## fhn1 (Non-classical export protein 2 homolog) in Schizosaccharomyces pombe [O74333]

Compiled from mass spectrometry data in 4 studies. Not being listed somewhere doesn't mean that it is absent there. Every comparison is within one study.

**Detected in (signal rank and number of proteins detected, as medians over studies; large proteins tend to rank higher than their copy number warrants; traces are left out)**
* cultured cells  rank 750 of 2400 (3 studies, 680 to 1600)

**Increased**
* Schizosaccharomyces pombe whole-cell lysates | phosphate-free medium for 4 h vs before starvation | 1.6x
* Schizosaccharomyces pombe whole-cell lysates | phosphate-free medium for 8 h vs before starvation | 3.2x
* Schizosaccharomyces pombe whole-cell lysates | phosphate-free medium for 12 h vs before starvation | 3.2x
* Schizosaccharomyces pombe whole-cell lysates | phosphate-free medium for 24 h vs before starvation | 2.9x